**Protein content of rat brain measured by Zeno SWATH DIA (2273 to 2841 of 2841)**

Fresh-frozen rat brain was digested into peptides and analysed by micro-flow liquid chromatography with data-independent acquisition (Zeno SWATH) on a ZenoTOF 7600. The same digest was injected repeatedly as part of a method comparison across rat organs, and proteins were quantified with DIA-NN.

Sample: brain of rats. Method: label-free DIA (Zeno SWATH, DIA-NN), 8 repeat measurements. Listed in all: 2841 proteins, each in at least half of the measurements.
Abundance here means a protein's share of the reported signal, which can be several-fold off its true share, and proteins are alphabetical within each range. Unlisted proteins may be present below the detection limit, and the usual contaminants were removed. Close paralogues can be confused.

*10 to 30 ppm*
• Aarsd1
• Abca5
• Abhd1
• Acbd5
• Acox3
• Acp2
• Acy3
• Adcy2
• Ago2
• Agps
• Akt2
• Apba1
• Apoc1
• Arfip1
• Arl2bp
• Atg9a
• Atl3
• Atp9b
• Bad
• Bcat2
• Bcr
• Bgn
• Bloc1s1
• Bpnt2
• Brcc3
• Bud31
• C4
• Ca3
• Cacna1b
• Cacna1s
• Calcoco1
• Capn5
• Carm1
• Casp3
• Cblb
• Ccdc91
• Cd38
• Cd44
• Cdc26
• Cdc42bpa
• Cfap36
• Cfdp1
• Chdh
• Chgb
• Chpt1
• Chtop
• Ciao1
• Clcc1
• Clns1a
• Clpx
• Col5a1
• Commd3
• Coq7
• Coq8a
• Cpne7
• Cpsf7
• Crabp1
• Crnkl1
• Cyth3
• Dapk3
• Dars2
• Dcaf8
• Dcxr
• Ddx25
• Dhx30
• Dmgdh
• Dnajc16
• Dut
• Dvl1
• Eif2ak2
• Eif2b2
• Eif2s3y
• Entpd1
• Epha5
• Epm2a
• Erap1
• Erbb2
• Exoc6
• Fads1
• Faf1
• Fcho2
• Fdft1
• Fdx1
• Fgfr1op2
• Ftl1
• Fyttd1
• Gabra4
• Galk2
• Galt
• Gar1
• Gfpt1
• Ggps1
• Gls2
• Gnl3
• Golga2
• Gosr2
• Gpr107
• Gpr37
• Gria4
• Grid1
• Grk6
• Gtf2b
• Gtpbp1
• Gys1
• Hacl1
• Hdgfl2
• Hmbs
• Hmgn5
• Hopx
• Hsd11b1
• Hsd17b7
• Hspbp1
• Ica1
• Igg-2a
• Ik
• Il1rap
• Ilkap
• Impdh1
• Inpp5d
• Itga1
• Itga7
• Kcnab1
• Kcnb1
• Kcnd2
• Kcnq2
• Klhl22
• Kng1
• Lnpep
• Lrrfip1
• Lyrm7
• Maea
• Magi1
• Magi3
• Map1
• Marf1
• Mark3
• Micu1
• Mlst8
• Mns1
• Mrpl10
• Mrpl16
• Mrpl17
• Mrpl2
• Mrpl24
• Mrpl3
• Mrpl40
• Mrpl41
• Mrpl46
• Mrpl9
• Mrps26
• Mrps31
• Mt-nd1
• Mtmr6
• Mtrf1l
• Mvd
• Myadm
• Mybbp1a
• Myo1e
• Naa35
• Naprt
• Ncbp1
• Ndufaf6
• Necap2
• Neo1
• Ngly1
• Nop58
• Nos1
• Nsdhl
• Ntmt1
• Nubp2
• Nup107
• Nup155
• Nup210
• Nup50
• Nup54
• Nup62
• Nup88
• Nup98
• Ogfr
• Ig kappa chain C region, A allele (P01836)
• P33monox
• Pak5
• Palld
• Palmd
• Pars2
• Pcna
• Pde12
• Pde4d
• Pdlim1
• Pdlim4
• Pds5b
• Pex11a
• Pex14
• Pex5
• Pfkfb2
• Phaf1
• Phf5a
• Phka1
• Phldb1
• Phrf1
• Pigs
• Pip4p1
• Pkn1
• Pla2g15
• Pla2g6
• Plcb3
• Plg
• Plrg1
• Ppat
• Ppif
• Ppig
• Ppip5k1
• Ppp4c
• Pqbp1
• Prkab2
• Prkci
• Prkcz
• Prp4k
• Prpf6
• Prrc1
• Prrc2a
• Ptgfrn
• Ptpn1
• Ptpre
• Ptprn
• Pxn
• Pygl
• UPF0598 protein C8orf82 homolog (Q642A4)
• Uncharacterized protein C6orf136 homolog (Q6MG12)
• Rab15
• Rab28
• Rbfox2
• Rbm10
• Rdh16
• Retsat
• Rgs14
• Rgs8
• Rims3
• Ripor1
• Rmdn1
• Rmdn2
• Rock1
• Rpa2
• RT1-Aw2
• Rwdd4
• S100a1
• Sart1
• Sbno1
• Scpep1
• Sdc4
• Sec11a
• Sel1l
• Serpina3n
• Serpina6
• Serpinb1a
• Sf3a2
• Sfr1
• Shoc2
• Siae
• Slc20a1
• Slc2a13
• Slc4a2
• Slc4a7
• Slc4a8
• Smc1a
• Smc3
• Snapin
• Sparc
• Speg
• Spon1
• Spryd7
• Srprb
• Ssrp1
• Stat3
• Stat5b
• Steap3
• Stk11
• Strada
• Strbp
• Stx18
• Stx5
• Stx8
• Synpo2
• Synrg
• Syt5
• Syt6
• Tbcel
• Tdrd7
• Thnsl2
• Tmco1
• Tmem132a
• Tmem43
• Tmub1
• Tomm40l
• Trip12
• Tsnax
• Ttc9c
• Ttgn1
• U2af1l4
• Ubac1
• Ube2b
• Ubtd1
• Ubxn11
• Usp10
• Usp4
• Vkorc1l1
• Vps35l
• Vwa1
• Vwa5a
• Wdr18
• Wdr45
• Wdr5
• Wdr91
• Yipf3
• Yme1l1
• Zc3h15
• Zw10

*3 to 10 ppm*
• Aass
• Acadsb
• Acsm3
• Ag2
• Akap8
• Aldh16a1
• Aldh1a2
• Alpl
• Ampd3
• Amz2
• Arhgef1
• As3mt
• Atg5
• Atp2c1
• Atp6ap2
• Aup1
• Bag1
• Begain
• Bid
• Bod1
• Borcs6
• C9
• Ca8
• Camsap1
• Capg
• Capn1
• Cavin3
• Cd151
• Cdc37l1
• Cdc73
• Cdk11b
• Cdk9
• Cep41
• Chchd4
• Ciao3
• Clcn7
• Clic6
• Cndp1
• Cnn1
• Cnnm2
• Cnot10
• Cnot9
• Cog6
• Coq3
• Cstf1
• Ctbp2
• Ctss
• Cxxc5
• Cyb5r2
• Cybc1
• Dad1
• Dcaf11
• Dcn
• Ddx21
• Dgka
• Dhps
• Dhx36
• Dock9
• Dohh
• Dpcd
• Dpyd
• Dr1
• Dync2h1
• Dynlt1
• Eif2b1
• Eif2b4
• Elac2
• Emc3
• Epb41l5
• Ercc3
• Fads2
• Fam221a
• Fam3c
• Fbxl15
• Fbxo30
• Fcgrt
• Fen1
• Flrt3
• Fmo1
• Fntb
• Frmd8
• Gabra2
• Gadd45gip1
• Galns
• Gatc
• Gfm2
• Ggh
• Gjb1
• Glyctk
• Gnpat
• Golga5
• Gosr1
• Grb14
• Grik3
• Gtf2f2
• Hace1
• Hk2
• Homer3
• Hspa14
• Hspb8
• Inppl1
• Ip6k1
• Irf2bpl
• Irgm
• Iws1
• Jpt2
• Larp7
• Limd2
• Lipe
• Lmf2
• Lrrc8d
• Lrrtm3
• Lyrm1
• Lyrm9
• Lzts3
• Map4k3
• Mavs
• Mcfd2
• Mef2d
• Mettl26
• Mfge8
• Mfn1
• Mrpl22
• Mrpl23
• Mrps15
• Mrps25
• Mrps7
• Mrrf
• Msi1
• Msrb1
• Mta1
• Ncbp2
• Nfyc
• Nif3l1
• Nme7
• Nrp1
• Nucks1
• Nudt19
• Nup153
• Nup35
• Os9
• Osgepl1
• Ig gamma-1 chain C region (P20759)
• Pag1
• Pals1
• Pdcd4
• Pes1
• Pex3
• Pex6
• Pgap1
• Phkg1
• Pih1d1
• Pja2
• Pklr
• Pofut1
• Poglut1
• Polr2g
• Ppil3
• Prelp
• Prkab1
• Prorp
• Psmb8
• Ptbp3
• Ptma
• UPF0449 protein C19orf25 homolog (Q6AY72)
• Rabep2
• Rae1
• Rbm3
• Rbm42
• Rbm4b
• Recql
• Renbp
• Rgs19
• Rnase4
• Rnf181
• Rpap3
• Sardh
• Scaf8
• Scly
• Scrn2
• Sdf4
• Selenof
• Septin10
• Serpina3m
• Serping1
• Sf3b4
• Sgpl1
• Sh3bp1
• Sil1
• Slc25a42
• Slc6a7
• Smad2
• Smarce1
• Smg9
• Smndc1
• Snrpc
• Spcs3
• Specc1l
• Sqle
• Stn1
• Ston2
• Sts
• Swi5
• Tax1bp1
• Tgfb1i1
• Tinagl1
• Tor1aip2
• Tprkb
• Trim46
• Tssc4
• Ttc5
• Txndc15
• Ube2f
• Ubxn4
• Ufsp2
• Usp19
• Vwf
• Wdr70
• Xdh
• Xpnpep3
• Xrcc1
• Yars2
• Yod1
• Zbtb7a
• Zc3h18
• Zdhhc5
• Zfand2b
• Zng1

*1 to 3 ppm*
• Csrp2
• Dnajc2
• Eif1ad
• Esam
• Fgf1
• Fmc1
• Ift70a2
• Ireb2
• Lmod1
• Morf4l1
• Nudt18
• Pds5a
• Plaat3
• Polr2e
• Ppp1r10
• Ppp2cb
• Rbm5
• Slc12a7
• Sqstm1
• Tdrd3
• Tfip11
• Thoc5
• Unc45a
• Ylpm1